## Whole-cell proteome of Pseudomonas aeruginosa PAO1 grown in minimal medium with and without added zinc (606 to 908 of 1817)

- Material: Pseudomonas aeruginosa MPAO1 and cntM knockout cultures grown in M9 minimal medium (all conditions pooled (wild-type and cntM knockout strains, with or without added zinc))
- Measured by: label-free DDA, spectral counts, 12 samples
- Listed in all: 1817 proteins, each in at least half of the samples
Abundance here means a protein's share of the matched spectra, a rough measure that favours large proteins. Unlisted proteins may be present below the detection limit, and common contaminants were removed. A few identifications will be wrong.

- NP_252380.1, metal-transporting P-type ATPase; 0.029%, seen in 11 of 12
- PA4667, TPR repeat-containing protein PA4667; 0.029%
- NP_250809.1, alcohol dehydrogenase; 0.029%
- cysA, Sulfate/thiosulfate import ATP-binding protein CysA; 0.028%
- NP_254025.1, guanosine-3',5'-bis(diphosphate) 3'-pyrophosphohydrolase; 0.028%
- kdsA, 2-dehydro-3-deoxyphosphooctonate aldolase; 0.028%
- pilH, Protein PilH; 0.028%
- bauC, Malonate-semialdehyde dehydrogenase; 0.028%
- NP_250466.1, hypothetical protein PA1775; 0.028%
- lpxA, Acyl-[acyl-carrier-protein]--UDP-N-acetylglucosamine O-acyltransferase; 0.028%
- NP_252205.1, hypothetical protein PA3515; 0.028%, seen in 11 of 12
- dsbA, Thiol:disulfide interchange protein DsbA; 0.028%
- acsA2, Acetyl-coenzyme A synthetase 2; 0.028%
- apeB, Probable M18 family aminopeptidase 2; 0.028%
- trxA, Thioredoxin; 0.028%
- NP_252140.1, antioxidant protein; 0.028%
- NP_252852.1, amidase; 0.028%
- NP_249063.1, zinc protease; 0.028%
- NP_249055.1, oxidoreductase; 0.027%
- astB, N-succinylarginine dihydrolase; 0.027%
- NP_250349.1, hypothetical protein PA1658; 0.027%, seen in 6 of 12
- NP_253331.1, hypothetical protein PA4642; 0.027%
- NP_253812.1, two-component response regulator NtrC; 0.027%
- glk, Glucokinase; 0.027%
- NP_250246.1, cytochrome C oxidase cbb3-type subunit CcoP; 0.027%
- nuoE, NADH-quinone oxidoreductase subunit E; 0.027%
- NP_249022.1, threonine dehydratase; 0.026%
- mrcA, Penicillin-binding protein 1A; 0.026%
- NP_252171.1, hypothetical protein PA3481; 0.026%
- NP_252502.1, scaffold protein; 0.026%, seen in 11 of 12
- NP_252397.1, chemotaxis transducer; 0.026%
- NP_252021.1, cytochrome P450; 0.026%, seen in 6 of 12
- fur, Ferric uptake regulation protein; 0.026%
- NP_250528.1, hypothetical protein PA1837; 0.026%
- proB, Glutamate 5-kinase; 0.025%
- NP_251265.1, hypothetical protein PA2575; 0.025%
- speA, Biosynthetic arginine decarboxylase; 0.025%
- NP_253896.1, hypothetical protein PA5209; 0.025%
- NP_253839.1, ABC transporter ATP-binding protein; 0.025%
- NP_250299.1, chemotaxis transducer; 0.025%
- NP_253144.1, hypothetical protein PA4454; 0.025%
- hisF1, Imidazole glycerol phosphate synthase subunit hisF1; 0.025%
- NP_252629.1, DNA binding protein; 0.025%
- pmpR, Transcriptional regulatory protein PmpR; 0.025%
- NP_251692.1, transcription-repair coupling factor; 0.025%
- NP_253262.1, peptidyl-prolyl cis-trans isomerase FklB; 0.025%
- NP_250223.1, DNA polymerase III subunits gamma/tau; 0.025%
- NP_250512.1, enoyl-CoA hydratase; 0.025%
- gshA, Glutamate--cysteine ligase; 0.025%, seen in 11 of 12
- NP_250924.1, biofilm formation protein PslD; 0.025%
- ppiA, Peptidyl-prolyl cis-trans isomerase A; 0.024%
- NP_251513.1, hypothetical protein PA2823; 0.024%
- NP_252750.1, thioredoxin; 0.024%
- NP_253902.1, glycine cleavage system aminomethyltransferase T; 0.024%
- NP_251719.1, molybdopterin biosynthesis protein B; 0.024%
- NP_249627.1, lipopolysaccharide biosynthetic protein LpxO; 0.024%
- NP_252019.1, hypothetical protein PA3329; 0.024%, seen in 6 of 12
- hisC1, Histidinol-phosphate aminotransferase 1; 0.024%
- cc4, Cytochrome c4; 0.024%
- murD, UDP-N-acetylmuramoylalanine--D-glutamate ligase; 0.024%
- cysH, Adenosine 5'-phosphosulfate reductase; 0.024%
- NP_249755.1, hypothetical protein PA1064; 0.024%
- NP_253709.1, potassium efflux protein KefA; 0.023%
- NP_250894.1, ABC transporter; 0.023%, seen in 11 of 12
- NP_251924.1, acetate permease; 0.023%
- NP_251946.1, oxidoreductase; 0.023%
- atpC, ATP synthase epsilon chain; 0.023%
- NP_249090.1, cystathionine beta-synthase; 0.023%, seen in 11 of 12
- NP_249528.1, peptidyl-prolyl cis-trans isomerase SlyD; 0.023%
- ubiG, Ubiquinone biosynthesis O-methyltransferase; 0.023%
- murE, UDP-N-acetylmuramoyl-L-alanyl-D-glutamate--2,6-diaminopimelate ligase; 0.023%
- NP_248735.1, hypothetical protein PA0045; 0.023%
- mutS, DNA mismatch repair protein MutS; 0.023%
- dctP, C4-dicarboxylate-binding periplasmic protein DctP; 0.023%, seen in 11 of 12
- nqrC, Na(+)-translocating NADH-quinone reductase subunit C; 0.023%
- NP_253106.1, UDP-N-acetylmuramoyl-tripeptide--D-alanyl-D-alanine ligase; 0.023%
- NP_252998.1, hypothetical protein PA4308; 0.023%
- ftsK, DNA translocase FtsK; 0.023%
- pyrC', Dihydroorotase-like protein; 0.023%
- tolR, Tol-Pal system protein TolR; 0.023%
- NP_252505.1, O-acetylserine synthase; 0.023%
- lolA, Outer-membrane lipoprotein carrier protein; 0.022%
- secG, Protein-export membrane protein SecG; 0.022%
- hemF, Oxygen-dependent coproporphyrinogen-III oxidase; 0.022%
- YP_008719731.1, transcriptional regulator; 0.022%, seen in 11 of 12
- uvrB, UvrABC system protein B; 0.022%
- NP_248833.2, nonspecific ribonucleoside hydrolase; 0.022%
- NP_251544.1, hypothetical protein PA2854; 0.022%
- NP_253185.1, hypothetical protein PA4495; 0.022%, seen in 11 of 12
- NP_249350.1, hypothetical protein PA0659; 0.022%
- PA1618, Putative esterase PA1618; 0.022%
- PA0329, UPF0339 protein PA0329; 0.022%
- NP_252367.1, resistance-nodulation-cell division (RND) efflux membrane fusion protein; 0.022%
- NP_251850.1, O-antigen chain length regulator; 0.022%
- NP_253603.1, hypothetical protein PA4916; 0.022%
- rpmA, Large ribosomal subunit protein bL27; 0.022%
- NP_254031.1, transcriptional regulator; 0.022%
- dcd, dCTP deaminase; 0.022%
- NP_253460.1, ferredoxin; 0.021%
- NP_249062.1, hypothetical protein PA0371; 0.021%
- aroB, 3-dehydroquinate synthase; 0.021%
- pilP, Type IV pilus inner membrane component PilP; 0.021%
- nadA, Quinolinate synthase; 0.021%, seen in 11 of 12
- nuoH, NADH-quinone oxidoreductase subunit H; 0.021%
- mscL, Large-conductance mechanosensitive channel; 0.021%
- azu, Azurin; 0.021%, seen in 11 of 12
- dxs, 1-deoxy-D-xylulose-5-phosphate synthase; 0.021%
- NP_252982.1, phosphate transporter; 0.021%
- NP_251128.1, hypothetical protein PA2438; 0.021%
- aroQ1, 3-dehydroquinate dehydratase 1; 0.021%
- pdxH, Pyridoxine/pyridoxamine 5'-phosphate oxidase; 0.021%, seen in 11 of 12
- NP_253618.1, replicative DNA helicase; 0.021%
- tolQ, Tol-Pal system protein TolQ; 0.02%
- aotP, Arginine/ornithine transport ATP-binding protein AotP; 0.02%
- NP_253162.1, PmbA protein; 0.02%
- tgt, Queuine tRNA-ribosyltransferase; 0.02%
- NP_253012.1, hypothetical protein PA4322; 0.02%, seen in 11 of 12
- NP_253046.1, xenobiotic reductase; 0.02%
- NP_253248.1, FkbP-type peptidyl-prolyl cis-trans isomerase; 0.02%
- pyrC, Dihydroorotase; 0.02%
- NP_250887.1, hypothetical protein PA2197; 0.02%
- NP_251590.1, hypothetical protein PA2900; 0.02%
- NP_254215.1, hypothetical protein PA5528; 0.02%
- calB, Probable coniferyl aldehyde dehydrogenase; 0.019%, seen in 11 of 12
- NP_251730.1, hypothetical protein PA3040; 0.019%
- PA3455, Polyphosphate:AMP phosphotransferase; 0.019%
- NP_249699.1, bacterioferritin comigratory protein; 0.019%
- dapF, Diaminopimelate epimerase; 0.019%
- NP_252417.1, hypothetical protein PA3728; 0.019%
- NP_254232.1, hypothetical protein PA5545; 0.019%, seen in 9 of 12
- argF, Ornithine carbamoyltransferase, anabolic; 0.019%
- NP_250955.1, gluconate dehydrogenase; 0.019%
- cobW, Zinc chaperone CobW; 0.019%
- selD, Selenide, water dikinase; 0.019%
- NP_251397.1, hypothetical protein PA2707; 0.019%
- NP_249637.1, hypothetical protein PA0946; 0.019%, seen in 11 of 12
- rpmC, Large ribosomal subunit protein uL29; 0.019%
- NP_254130.1, DNA-dependent helicase II; 0.018%
- era, GTPase Era; 0.018%
- NP_249474.1, sodium/proline symporter PutP; 0.018%
- thrH, Phosphoserine phosphatase ThrH; 0.018%, seen in 11 of 12
- PA3849, Nucleoid-associated protein PA3849; 0.018%
- ppx, Exopolyphosphatase; 0.018%
- PA5475, Acetyltransferase PA5475; 0.018%
- lnt, Apolipoprotein N-acyltransferase; 0.018%
- NP_253004.1, formyltetrahydrofolate deformylase; 0.018%
- alkT, Rubredoxin-NAD(+) reductase; 0.018%
- NP_253183.1, DNA-binding response regulator RoxR; 0.018%, seen in 10 of 12
- mtnA, Methylthioribose-1-phosphate isomerase; 0.018%
- NP_253767.1, prolyl aminopeptidase; 0.018%, seen in 11 of 12
- cntO, Metal-pseudopaline receptor CntO; 0.018%, seen in 6 of 12
- NP_252319.1, alcohol dehydrogenase; 0.018%
- NP_249782.1, flagellar glycosyl transferase FgtA; 0.017%
- NP_250734.1, hypothetical protein PA2044; 0.017%
- NP_249771.1, flagellar hook protein FlgE; 0.017%
- NP_253423.1, hypothetical protein PA4735; 0.017%
- NP_251839.1, glycosyltransferase WbpH; 0.017%
- trpC, Indole-3-glycerol phosphate synthase; 0.017%, seen in 11 of 12
- NP_253090.1, hypothetical protein PA4400; 0.017%
- NP_250218.1, hypothetical protein PA1527; 0.017%
- PA1769, Putative phosphoenolpyruvate synthase regulatory protein; 0.017%, seen in 11 of 12
- NP_253403.1, aminotransferase; 0.017%
- aspA, Aspartate ammonia-lyase; 0.017%, seen in 11 of 12
- tolA, Tol-Pal system protein TolA; 0.017%
- rlmN, Dual-specificity RNA methyltransferase RlmN; 0.017%
- NP_251518.1, aminotransferase; 0.017%
- NP_251771.1, hypothetical protein PA3081; 0.017%
- NP_249634.1, hypothetical protein PA0943; 0.017%
- NP_249628.1, hypothetical protein PA0937; 0.017%
- hfq, RNA-binding protein Hfq; 0.017%
- NP_249128.1, cytosine deaminase; 0.017%
- NP_251320.1, hypothetical protein PA2630; 0.017%
- NP_252366.1, resistance-nodulation-cell division (RND) efflux transporter; 0.017%
- NP_250241.1, hypothetical protein PA1550; 0.017%
- NP_254007.1, bifunctional phosphopantothenoylcysteine decarboxylase/phosphopantothenate synthase; 0.016%
- phoU, Phosphate-specific transport system accessory protein PhoU homolog; 0.016%
- NP_251647.1, transcriptional regulator; 0.016%
- NP_251488.1, two-component response regulator; 0.016%
- PA1772, Putative 4-hydroxy-4-methyl-2-oxoglutarate aldolase; 0.016%
- NP_249652.2, cold-shock protein; 0.016%
- NP_254229.1, hypothetical protein PA5542; 0.016%
- NP_252007.1, hypothetical protein PA3317; 0.016%
- rmlC, dTDP-4-dehydrorhamnose 3,5-epimerase; 0.016%, seen in 11 of 12
- NP_253181.1, hypothetical protein PA4491; 0.016%, seen in 11 of 12
- atoB, Acetyl-CoA acetyltransferase; 0.016%
- nuoM, NADH-quinone oxidoreductase subunit M; 0.016%
- NP_249019.1, hypothetical protein PA0328; 0.016%
- atpE, ATP synthase subunit c; 0.016%
- NP_249604.1, Mg transporter MgtE; 0.016%
- NP_251218.1, resistance-nodulation-cell division (RND) efflux membrane fusion protein; 0.016%
- fleN, Antiactivator FleN; 0.016%
- gshB, Glutathione synthetase; 0.016%
- cysM, Cysteine synthase B; 0.016%
- NP_248792.1, carbonic anhydrase; 0.016%, seen in 10 of 12
- hisB, Imidazoleglycerol-phosphate dehydratase; 0.016%
- PA4872, Oxaloacetate decarboxylase; 0.016%
- aroC, Chorismate synthase; 0.016%
- minC, Probable septum site-determining protein MinC; 0.016%, seen in 11 of 12
- NP_249759.1, heat shock protein; 0.016%
- NP_253901.1, glycine cleavage system protein H; 0.016%
- NP_252386.1, hypothetical protein PA3696; 0.016%
- fimL, Scaffold protein FimL; 0.015%, seen in 10 of 12
- NP_253143.1, hypothetical protein PA4453; 0.015%, seen in 11 of 12
- NP_251878.1, sugar ABC transporter permease; 0.015%
- NP_253458.1, L-lactate permease; 0.015%
- NP_253647.1, phosphoserine phosphatase; 0.015%
- rsmH, Ribosomal RNA small subunit methyltransferase H; 0.015%
- NP_253167.1, cytoplasmic axial filament protein; 0.015%
- arnB, UDP-4-amino-4-deoxy-L-arabinose--oxoglutarate aminotransferase; 0.015%
- cheR1, Chemotaxis protein methyltransferase 1; 0.015%, seen in 11 of 12
- NP_252527.1, ABC transporter ATP-binding protein; 0.015%
- NP_253062.1, hypothetical protein PA4372; 0.015%, seen in 11 of 12
- glpR, Glycerol-3-phosphate regulon repressor; 0.015%
- NP_249547.1, hypothetical protein PA0856; 0.015%
- NP_249862.1, transglycosylase; 0.015%
- NP_249531.1, oxidoreductase; 0.015%, seen in 11 of 12
- NP_248987.1, glutamine synthetase; 0.015%
- rlmL, Ribosomal RNA large subunit methyltransferase K/L; 0.015%
- rpoN, RNA polymerase sigma-54 factor; 0.015%
- NP_253739.1, hypothetical protein PA5052; 0.015%
- NP_251712.1, hypothetical protein PA3022; 0.015%
- NP_250015.1, hypothetical protein PA1324; 0.015%
- nuoL, NADH-quinone oxidoreductase subunit L; 0.015%
- rpoZ, DNA-directed RNA polymerase subunit omega; 0.015%
- NP_249985.1, ribonuclease D; 0.015%, seen in 11 of 12
- NP_252517.1, hypothetical protein PA3828; 0.015%
- NP_249767.1, hypothetical protein PA1076; 0.015%
- NP_249351.1, hypothetical protein PA0660; 0.015%, seen in 11 of 12
- algR, Positive alginate biosynthesis regulatory protein; 0.015%, seen in 11 of 12
- hisH2, Imidazole glycerol phosphate synthase subunit HisH 2; 0.015%
- purE, N5-carboxyaminoimidazole ribonucleotide mutase; 0.015%
- NP_251987.1, ATP-dependent helicase; 0.014%
- NP_250788.1, esterase; 0.014%, seen in 10 of 12
- hldD, ADP-L-glycero-D-manno-heptose-6-epimerase; 0.014%, seen in 11 of 12
- NP_250288.1, hypothetical protein PA1597; 0.014%
- proC, Pyrroline-5-carboxylate reductase; 0.014%
- NP_253136.1, AlgW protein; 0.014%
- arcD, Arginine/ornithine antiporter; 0.014%
- NP_251455.1, hypothetical protein PA2765; 0.014%, seen in 10 of 12
- NP_249445.1, hypothetical protein PA0754; 0.014%, seen in 11 of 12
- NP_250654.1, ABC-F family ATPase; 0.014%
- NP_249199.1, acyl-CoA dehydrogenase; 0.014%
- NP_250247.1, cbb3-type cytochrome C oxidase subunit II; 0.014%, seen in 11 of 12
- PA4465, Nucleotide-binding protein PA4465; 0.014%, seen in 11 of 12
- pilN, Type IV pilus inner membrane component PilN; 0.014%
- PA0587, UPF0229 protein PA0587; 0.014%, seen in 11 of 12
- cmk, Cytidylate kinase; 0.014%
- rpmH, Large ribosomal subunit protein bL34; 0.014%
- mcpK, Methyl-accepting chemotaxis protein McpK; 0.014%, seen in 11 of 12
- NP_248968.1, hypothetical protein PA0277; 0.014%, seen in 11 of 12
- ambB, AMB antimetabolite synthetase AmbB; 0.014%, seen in 10 of 12
- NP_253375.1, hypothetical protein PA4686; 0.014%
- NP_251521.1, hypothetical protein PA2831; 0.014%
- NP_253995.1, leucine-responsive regulatory protein; 0.014%
- NP_253474.1, 3-ketoacyl-ACP reductase; 0.014%
- NP_249619.1, sensor/response regulator hybrid protein; 0.013%
- NP_252420.1, hypothetical protein PA3731; 0.013%, seen in 11 of 12
- PA0335, Histidinol-phosphatase; 0.013%
- fusB, Elongation factor G 2; 0.013%
- NP_251153.1, hypothetical protein PA2463; 0.013%, seen in 10 of 12
- NP_252685.1, lipoyl synthase; 0.013%, seen in 11 of 12
- NP_253921.1, oxidoreductase; 0.013%
- NP_251011.1, gluconokinase; 0.013%
- PA3004, S-methyl-5'-thioinosine phosphorylase; 0.013%, seen in 11 of 12
- rluD, Ribosomal large subunit pseudouridine synthase D; 0.013%, seen in 11 of 12
- NP_251958.1, TonB-dependent receptor; 0.013%, seen in 11 of 12
- NP_253817.1, hypothetical protein PA5130; 0.013%
- sstT, Serine/threonine transporter SstT; 0.013%
- NP_252865.1, peptidyl-prolyl cis-trans isomerase C2; 0.013%
- pyrD, Dihydroorotate dehydrogenase (quinone); 0.013%, seen in 11 of 12
- NP_251770.1, hypothetical protein PA3080; 0.013%
- NP_250459.1, hypothetical protein PA1768; 0.013%, seen in 11 of 12
- dadA1, D-amino acid dehydrogenase 1; 0.013%, seen in 10 of 12
- NP_249487.1, 2-methylisocitrate lyase; 0.013%
- ispH, 4-hydroxy-3-methylbut-2-enyl diphosphate reductase; 0.013%
- NP_252364.1, hypothetical protein PA3674; 0.013%, seen in 11 of 12
- NP_253026.1, hypothetical protein PA4336; 0.013%, seen in 11 of 12
- prfA, Peptide chain release factor 1; 0.013%
- NP_253966.1, hypothetical protein PA5279; 0.013%, seen in 11 of 12
- argA, Amino-acid acetyltransferase; 0.013%
- pilG, Protein PilG; 0.013%
- speE1, Polyamine aminopropyltransferase 1; 0.013%
- NP_249005.1, L-cysteine ABC transporter protein FliY; 0.013%, seen in 11 of 12
- NP_253880.1, heat shock protein 33; 0.013%
- ptxS, HTH-type transcriptional regulator PtxS; 0.013%
- NP_250308.1, AMP-binding protein; 0.013%
- NP_253961.1, nucleoside diphosphate kinase regulator; 0.013%, seen in 11 of 12
- NP_250630.1, hypothetical protein PA1940; 0.013%
- mucB, Sigma factor AlgU regulatory protein MucB; 0.013%
- NP_254101.1, hypothetical protein PA5414; 0.013%
- NP_252349.1, succinyldiaminopimelate transaminase; 0.012%
- rlmB, 23S rRNA (guanosine-2'-O-)-methyltransferase RlmB; 0.012%
- lpxD, UDP-3-O-acylglucosamine N-acyltransferase; 0.012%
- NP_253131.1, hypothetical protein PA4441; 0.012%, seen in 11 of 12
- pctB, Methyl-accepting chemotaxis protein PctB; 0.012%
- hcnC, Hydrogen cyanide synthase subunit HcnC; 0.012%, seen in 6 of 12
- NP_250245.1, cbb3-type cytochrome C oxidase subunit I; 0.012%
- exaA, Quinoprotein ethanol dehydrogenase; 0.012%, seen in 9 of 12
- NP_253007.1, hypothetical protein PA4317; 0.012%, seen in 11 of 12
- NP_253381.1, phosphatidylserine synthase; 0.012%
- lldD, L-lactate dehydrogenase; 0.012%, seen in 11 of 12
- NP_251673.1, translocation protein TolQ; 0.012%
- NP_252228.1, ABC transporter ATP-binding protein; 0.012%